**Small molecules identified in raw tubers of the red-fleshed potato cultivar All Red (Solanum tuberosum)**

Raw tubers of the red-fleshed potato cultivar All Red were extracted and analysed by reversed-phase liquid chromatography with tandem mass spectrometry in positive ion mode. Compounds were named by matching fragment spectra against reference spectral libraries, so the list covers only molecules that fragment well and have library entries. Red flesh colour in potato comes from anthocyanins, mainly pelargonidin-based ones, made through the flavonoid pathway.

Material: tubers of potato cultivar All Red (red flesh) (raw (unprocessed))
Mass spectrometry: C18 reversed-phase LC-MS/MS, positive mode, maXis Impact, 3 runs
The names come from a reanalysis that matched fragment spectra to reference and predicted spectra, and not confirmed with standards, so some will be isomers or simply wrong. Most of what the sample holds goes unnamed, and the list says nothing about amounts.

| Molecule | Runs found in |
| --- | --- |
| Tryptophan | 3/3 |
| Tyrosine | 3/3 |
| Coumaroylputrescine | 2/3 |
| Dihydrokaempferol | 2/3 |
| Feruloylputrescine | 2/3 |
| Guanine | 2/3 |
| N6-Succinyladenosine | 2/3 |

Coumaroylputrescine and feruloylputrescine are hydroxycinnamic acid amides of putrescine, a class of phenolamides typical of potato tubers. Dihydrokaempferol is a flavanonol that lies on the route to pelargonidin-type anthocyanins, which fits a red-fleshed cultivar. The aromatic amino acids tryptophan and tyrosine were also matched.